## CDK11B Protein kinase domain-containing protein, Bos taurus

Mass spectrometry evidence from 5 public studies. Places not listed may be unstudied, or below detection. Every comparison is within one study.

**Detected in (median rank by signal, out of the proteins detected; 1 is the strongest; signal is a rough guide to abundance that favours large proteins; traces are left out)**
* MDBK cells  #1400 of 3100 (1 study)
* MDBK cells (Bos taurus with Caprine alphaherpesvirus 1)  #1400 of 3100 (1 study)
* submandibular gland  #2100 of 3100 (1 study)
* granulosa cells  #2400 of 4100 (1 study)
* myoblasts  #2700 of 4800 (1 study)
* arcuate nucleus  #2800 of 4300 (1 study)

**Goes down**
* conventional differentiation medium vs undifferentiated myoblasts in myoblast medium [primary bovine myoblast lines derived from skeletal muscle and expanded in culture]: 1.5× (n=2)